HIST2H3D Histone H3.2 in Homo sapiens

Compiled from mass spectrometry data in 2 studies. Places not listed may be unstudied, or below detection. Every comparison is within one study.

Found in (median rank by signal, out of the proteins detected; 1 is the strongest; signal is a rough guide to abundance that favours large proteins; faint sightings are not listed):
* NALM-6 cells [no. 1100 of 8100 (1 study)]

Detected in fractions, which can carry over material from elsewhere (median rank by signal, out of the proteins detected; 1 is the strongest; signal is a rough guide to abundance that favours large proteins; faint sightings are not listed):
* engineered vascular tissue, ECM-enriched extract (guanidine) [no. 150 of 7800 (1 study)]

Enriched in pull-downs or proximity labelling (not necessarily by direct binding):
* engineered vascular tissues (fibrin-based 3D hydrogels) from primary human aortic smooth muscle cells, deglycosylated | guanidine-extracted ECM-enriched fraction vs tissue lysis buffer soluble fraction | 88× (n=7)